== Homo sapiens RPL37A (Large ribosomal subunit protein eL43) (entries 1 to 243 of 974) ==

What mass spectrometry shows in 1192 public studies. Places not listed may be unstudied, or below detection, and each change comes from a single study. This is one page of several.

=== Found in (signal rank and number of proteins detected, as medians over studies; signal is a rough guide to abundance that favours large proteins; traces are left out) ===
IMR-90 cells: no. 80 of 7500 (1 study)
Merkel cell carcinoma xenograft tumor (Homo sapiens with Mus musculus): no. 140 of 11000 (1 study)
cytotrophoblast progenitor cells: no. 78 of 2900 (1 study)
double-positive cells: no. 120 of 5800 (1 study)
neurons: no. 130 of 5800 (1 study)
C3A cells: no. 110 of 3400 (1 study)
B-ALL cells: no. 94 of 1800 (1 study)
microglia: no. 200 of 7200 (1 study)
HMy2.C1R cells: no. 220 of 7700 (1 study)
epithelial cells: no. 140 of 2900 (1 study)
prostate cancer organoids: no. 220 of 7100 (1 study)
NCI-H660 cells: no. 270 of 9500 (1 study)
telencephalic organoids: no. 220 of 5900 (1 study)
HMEC-1 cells: no. 170 of 3300 (1 study)
SEM cells: no. 270 of 8100 (1 study)
iPSC-derived endothelial cells: no. 240 of 6700 (1 study)
PSN1 cells: no. 310 of 8900 (1 study)
trophectoderm-like cells: no. 310 of 8600 (1 study)
hematopoietic stem cells: no. 210 of 3500 (1 study)
imBMEP-A cells: no. 210 of 3500 (1 study)
H9 embryonic stem cells: no. 250 of 4600 (1 study)
MD55A3 cells: no. 360 of 7700 (1 study)
BEAS-2B cells: no. 210 of 2500 (1 study)
OCI cells: no. 240 of 2900 (1 study)
MFM223 and MDA-MB-231 cells: no. 380 of 6900 (1 study)
limbal epithelial stem cells: no. 290 of 4100 (1 study)
T-REx-293 cells: no. 430 of 8900 (1 study)
QBI-293 cells: no. 390 of 7000 (1 study)
NBL-S cells: no. 300 of 3900 (1 study)
SK-N-BE(2)-C cells: no. 340 of 4700 (1 study)
HCCLM3 cells: no. 380 of 5800 (1 study)
Ishikawa cells: no. 370 of 5400 (2 studies, 360 to 380)
glioma stem cells: no. 430 of 7000 (3 studies, 330 to 600)
A549-ACE2 cells (Homo sapiens with Severe acute respiratory syndrome-related coronavirus): no. 390 of 5700 (1 study)
BE(2)-C cells: no. 380 of 5400 (2 studies, 350 to 420)
OV81.2 cells: no. 450 of 7200 (1 study)
lymphoma cell lines: no. 500 of 9100 (1 study)
JeKo-1 cells: no. 400 of 5500 (1 study)
143B cells: no. 370 of 4500 (1 study)
SK-MEL-147 cells: no. 500 of 8000 (1 study)
pelvis bone marrow: no. 420 of 5500 (1 study)
SCC-25 cells: no. 330 of 3300 (1 study)
induced hepatocytes: no. 440 of 5900 (1 study)
lung microvascular endothelial cells: no. 390 of 4600 (1 study)
Huh7 cells (Homo sapiens with Zika virus): no. 250 of 1800 (1 study)
U1 cells (Homo sapiens with Human immunodeficiency virus 1): no. 470 of 6400 (1 study)
low-grade serous ovarian carcinoma cell lines: no. 440 of 5500 (1 study)
SK-HEP-1 cells: no. 360 of 3600 (1 study)
MV4-11 cells: no. 480 of 6300 (6 studies, 140 to 1700)
OCI-AML3 cells: no. 400 of 4300 (3 studies, 310 to 1300)
HEK293 Flp-In cells: no. 560 of 8400 (1 study)
SK-N-SH cells: no. 350 of 3300 (1 study)
BJ-5ta cells: no. 490 of 6400 (1 study)
LS180 cells: no. 650 of 11000 (1 study)
NLF cells: no. 370 of 3600 (1 study)
HT-1080 cells: no. 440 of 5000 (5 studies, 180 to 1600)
RD cells: no. 550 of 7700 (2 studies, 230 to 870)
A431 cells: no. 560 of 7900 (3 studies, 410 to 710)
EGI-1 cells: no. 480 of 5800 (1 study)
ES-2 cells: no. 440 of 4800 (1 study)
SK-N-SH cells (Homo sapiens with West Nile virus): no. 360 of 3200 (1 study)
keratinocytes: no. 410 of 4000 (5 studies, 260 to 1400)
Huh7 xenograft tumor (Homo sapiens with Mus musculus): no. 430 of 4400 (1 study)
SK-N-SH cells (Homo sapiens with Japanese encephalitis virus): no. 370 of 3200 (1 study)
rectal cancer: no. 420 of 4000 (1 study)
Flp-In 293 cells: no. 580 of 7700 (1 study)
HSC-6 cells: no. 380 of 3200 (1 study)
H1792 cells: no. 370 of 2900 (1 study)
pancreatic cancer cells: no. 580 of 7000 (2 studies, 520 to 640)
MelJuSo cells: no. 490 of 5000 (2 studies, 380 to 610)
D283 Med cells: no. 680 of 9600 (1 study)
myotubes: no. 350 of 2500 (3 studies, 340 to 1000)
colon cancer cells: no. 550 of 6100 (1 study)
OE33 cells: no. 480 of 4600 (2 studies, 460 to 490)
dermal fibroblasts: no. 540 of 5700 (8 studies, middle half 410 to 790)
Jurkat cells: no. 580 of 6300 (16 studies, middle half 420 to 1300)
293T cells (Homo sapiens with Severe acute respiratory syndrome coronavirus 2): no. 650 of 7600 (1 study)
mobilized peripheral blood CD34+ cells: no. 680 of 8300 (1 study)
SCC61 cells: no. 430 of 3300 (1 study)
metastatic pancreatic ductal adenocarcinoma tumor: no. 630 of 7000 (1 study)
pancreatic stellate cells: no. 390 of 2600 (2 studies, 200 to 570)
NCI-H292 cells: no. 590 of 6000 (1 study)
intervertebral disc (Homo sapiens with Mycobacterium tuberculosis): no. 280 of 1400 (1 study)
SK-N-BE(2) cells: no. 630 of 6600 (2 studies, 270 to 980)
N/TERT keratinocytes: no. 530 of 4700 (1 study)
blastocyst: no. 590 of 5800 (1 study)
LS174T cells: no. 540 of 4700 (2 studies, 520 to 560)
tumor pericytes: no. 590 of 5600 (1 study)
MOLM-13 cells: no. 600 of 5800 (3 studies, 100 to 1800)
NIH:OVCAR-3 cells: no. 560 of 4900 (1 study)
293T cells: no. 580 of 5400 (2 studies, 520 to 640)
SK-MEL-239 cells: no. 550 of 4700 (1 study)
SupT1 cells: no. 380 of 2300 (1 study)
Huh-7 Lunet cells: no. 420 of 2700 (1 study)
colorectal cancer organoid cells: no. 560 of 4700 (2 studies, 390 to 720)
Huh7 cells (Homo sapiens with Dengue virus): no. 350 of 1800 (1 study)
myoblasts (Homo sapiens with Zika virus): no. 470 of 3300 (1 study)
Ramos cells: no. 550 of 4500 (5 studies, 440 to 1200)
leukemic stem/progenitor cells: no. 730 of 7800 (1 study)
BLM cells: no. 730 of 7700 (1 study)
intestine: no. 420 of 2600 (1 study)
alveolar type 2 epithelial cells: no. 420 of 2600 (1 study)
tonsil: no. 590 of 5000 (1 study)
Huh7 cells: no. 700 of 7000 (12 studies, middle half 260 to 1200)
neural progenitor cells: no. 680 of 6500 (4 studies, 210 to 940)
HEK293T cells (Homo sapiens with Severe acute respiratory syndrome coronavirus 2): no. 610 of 5200 (1 study)
gingival fibroblasts (Homo sapiens with Human alphaherpesvirus 1): no. 610 of 5200 (1 study)
SK-MEL-28 cells: no. 710 of 7000 (2 studies, 350 to 1100)
THP-1 cells: no. 610 of 5100 (15 studies, middle half 410 to 1600)
iPSC-derived midbrain progenitor cells: no. 700 of 6700 (1 study)
HaCaT cells (Homo sapiens with Human alphaherpesvirus 1): no. 650 of 5800 (1 study)
HEK293 cells: no. 620 of 5200 (49 studies, middle half 460 to 1100)
pluripotent stem cells: no. 650 of 5600 (1 study)
skin tumor: no. 700 of 6500 (1 study)
ascending colon: no. 410 of 2300 (1 study)
iPSC-derived cardioids: no. 590 of 4600 (1 study)
CD8+ CAR-T cells: no. 710 of 6400 (1 study)
articular chondrocytes: no. 760 of 7200 (1 study)
LN-18 cells: no. 430 of 2300 (1 study)
HT-29 cells: no. 760 of 7100 (6 studies, 540 to 2300)
RCC4 cells: no. 720 of 6300 (1 study)
CD34+ hematopoietic stem/progenitor cells: no. 760 of 7000 (1 study)
adipose-derived stem cells: no. 500 of 3100 (1 study)
BxPC-3 cells: no. 530 of 3300 (3 studies, 520 to 600)
Huh7 cells (Homo sapiens with Poliovirus): no. 390 of 1800 (1 study)
QH cells: no. 540 of 3500 (1 study)
bone marrow plasma cells: no. 580 of 3900 (1 study)
EA.hy926 cells: no. 820 of 7900 (2 studies, 580 to 1100)
iPSC-derived dopaminergic neurons: no. 860 of 8800 (1 study)
SW1463 cells: no. 860 of 8600 (1 study)
NCI-H1975 cells: no. 690 of 5500 (2 studies, 600 to 770)
OPM-2 cells: no. 840 of 8100 (1 study)
DLD-1 cells: no. 610 of 4200 (8 studies, middle half 590 to 800)
urothelial cells (Homo sapiens with BK polyomavirus): no. 820 of 7500 (1 study)
LP-1 cells: no. 850 of 8100 (1 study)
germinal vesicle oocytes: no. 730 of 6000 (1 study)
induced pluripotent stem cells: no. 790 of 7000 (20 studies, middle half 580 to 1300)
THP-1 cells (Homo sapiens with Semliki Forest virus): no. 670 of 4900 (1 study)
meibomian gland carcinoma cells: no. 590 of 3800 (1 study)
PL45 cells: no. 480 of 2500 (1 study)
H460 cells: no. 660 of 4800 (2 studies, 450 to 880)
renal proximal tubular epithelial cells: no. 830 of 7500 (1 study)
Panc-1 cells: no. 740 of 5900 (7 studies, 500 to 2200)
JSQ-3 cells: no. 550 of 3300 (1 study)
renal proximal tubular epithelial cells (Homo sapiens with BK polyomavirus): no. 840 of 7500 (1 study)
exocrine pancreas: no. 740 of 5800 (2 studies, 630 to 840)
IGROV1 cells: no. 700 of 5200 (1 study)
H226 cells: no. 540 of 3100 (1 study)
A549 cells (Homo sapiens with Human adenovirus C serotype 5): no. 730 of 5600 (1 study)
PC-3 and PC-3M cells: no. 500 of 2600 (1 study)
urothelial cells: no. 850 of 7500 (1 study)
DAOY cells: no. 750 of 5900 (2 studies, 260 to 1200)
gastric cancer cell lines: no. 850 of 7500 (1 study)
midbrain organoids: no. 780 of 6300 (1 study)
OV231 cells: no. 840 of 7200 (1 study)
HSMM-C3 cells: no. 640 of 4100 (1 study)
HaCaT cells: no. 570 of 3200 (8 studies, middle half 370 to 960)
SW620 cells: no. 720 of 5000 (6 studies, 170 to 1400)
CD4+ CAR-T cells: no. 730 of 5100 (1 study)
cultured cancer cells: no. 940 of 8300 (1 study)
SaOS-2 cells: no. 760 of 5400 (2 studies, 320 to 1200)
A-498 cells: no. 880 of 7400 (1 study)
HAP1 cells: no. 870 of 7100 (10 studies, middle half 440 to 1200)
hESC-derived organoids: no. 870 of 7200 (1 study)
SH-SY5Y cells: no. 890 of 7300 (14 studies, middle half 420 to 1400)
mesenchymal stem cells: no. 720 of 4800 (4 studies, 420 to 4000)
K562 cells: no. 810 of 6000 (22 studies, middle half 560 to 1500)
astrocytes: no. 660 of 4000 (3 studies, 640 to 1300)
activated CD4+ T cells: no. 630 of 3400 (1 study)
SK-OV-3 cells: no. 740 of 4800 (3 studies, 340 to 900)
2102Ep cells: no. 600 of 3200 (1 study)
skin organoid epidermis: no. 910 of 7100 (1 study)
iPSC-derived neurons: no. 880 of 6600 (5 studies, 230 to 2800)
pericytes: no. 870 of 6500 (1 study)
vertebra bone marrow: no. 800 of 5400 (1 study)
spleen: no. 620 of 3200 (1 study)
organotypic epidermis: no. 890 of 6700 (1 study)
U937 cells: no. 800 of 5400 (6 studies, 450 to 1700)
glioblastoma stem cells: no. 590 of 2900 (2 studies, 430 to 750)
cardiac organoids: no. 790 of 5200 (2 studies, 640 to 950)
blood outgrowth endothelial cells: no. 1000 of 8300 (1 study)
TIG-3 cells: no. 900 of 6700 (1 study)
umbilical vein endothelial cells: no. 810 of 5400 (5 studies, 400 to 2000)
iPSC-derived cardiac cells: no. 920 of 6800 (1 study)
kidney endothelial cells: no. 1000 of 8500 (1 study)
ovarian tumor: no. 960 of 7300 (3 studies, 720 to 990)
A2780 cells: no. 960 of 7300 (3 studies, 540 to 1100)
MRC-5 cells: no. 670 of 3500 (3 studies, 580 to 1800)
MEG-01 cells: no. 960 of 7300 (2 studies, 610 to 1300)
SW48 cells: no. 660 of 3400 (1 study)
SQ20B cells: no. 640 of 3200 (1 study)
HEK293T cells: no. 830 of 5300 (41 studies, middle half 550 to 1400)
HCC827 cells: no. 770 of 4500 (2 studies, 650 to 880)
HFE145 cells: no. 570 of 2400 (1 study)
OKF6/TERT1 cells: no. 750 of 4100 (1 study)
CD4+ T cells: no. 1000 of 7700 (3 studies, 700 to 1300)
AC16 cells: no. 940 of 6500 (2 studies, 830 to 1100)
RH36 cells: no. 760 of 4300 (1 study)
A375 cells: no. 900 of 5900 (14 studies, middle half 370 to 1500)
diffuse intrinsic pontine glioma cells: no. 680 of 3300 (1 study)
VL-17A cells: no. 920 of 6100 (1 study)
fibroblasts (Homo sapiens with Human betaherpesvirus 5): no. 980 of 6900 (1 study)
Huh7 cells (Homo sapiens with SARS coronavirus): no. 950 of 6500 (1 study)
OCI-AML2 cells: no. 850 of 5200 (2 studies, 420 to 1300)
SW480 cells: no. 970 of 6700 (8 studies, middle half 560 to 1500)
testicular peritubular cells: no. 400 of 1200 (1 study)
myoblasts: no. 610 of 2700 (2 studies, 460 to 770)
cultured breast cell line: no. 990 of 6900 (1 study)
PEO1 cells: no. 940 of 6300 (1 study)
KM12C cells: no. 980 of 6800 (1 study)
1321N1 cells: no. 1200 of 11000 (1 study)
Kasumi-1 cells: no. 870 of 5200 (2 studies, 510 to 1200)
Caki-2 cells: no. 360 of 910 (1 study)
skull bone marrow: no. 800 of 4300 (1 study)
jejunal enteroids: no. 1000 of 6700 (1 study)
liver sinusoidal endothelial cells: no. 1000 of 6800 (1 study)
Caco-2 cells: no. 850 of 4900 (6 studies, 230 to 2500)
mesangial cells: no. 1000 of 6800 (1 study)
ARPE-19 cells: no. 990 of 6600 (2 studies, 540 to 1500)
intervertebral disc: no. 460 of 1400 (1 study)
naive T cells: no. 910 of 5400 (1 study)
BT40 cells: no. 840 of 4600 (1 study)
kidney tubular epithelial cells: no. 1200 of 9200 (1 study)
HEL cells: no. 920 of 5500 (1 study)
oral squamous cell carcinoma: no. 840 of 4600 (1 study)
LN-229 cells: no. 670 of 2900 (1 study)
HepaRG cells: no. 600 of 2200 (3 studies, 520 to 1100)
WM239A cells: no. 1100 of 7200 (1 study)
breast tumor: no. 880 of 4900 (3 studies, 850 to 1200)
thyroid: no. 570 of 2000 (2 studies, 150 to 1000)
Hep3B2.1-7 cells: no. 1000 of 6600 (1 study)
aortic endothelial cells: no. 1000 of 6100 (2 studies, 680 to 1300)
NT2-D1 cells: no. 890 of 4800 (1 study)
MDA-MB-231 cells: no. 830 of 4100 (36 studies, middle half 470 to 1500)
OVCAR-3 cells: no. 1200 of 8700 (2 studies, 790 to 1600)
bronchial epithelial cells (Homo sapiens with Severe acute respiratory syndrome-related coronavirus): no. 940 of 5400 (1 study)
SK-N-BE(2) cells (Homo sapiens with Human alphaherpesvirus 3): no. 960 of 5600 (1 study)
LNCaP cells: no. 1000 of 6000 (7 studies, 280 to 3300)
bronchial epithelial cells (Homo sapiens with Severe acute respiratory syndrome coronavirus 2): no. 940 of 5400 (1 study)
KURAMOCHI cells: no. 920 of 5100 (1 study)
patient-derived glioblastoma cells: no. 820 of 4100 (1 study)
CHLA-266 cells: no. 680 of 2700 (1 study)
THP-1 macrophages: no. 940 of 5200 (8 studies, middle half 610 to 1300)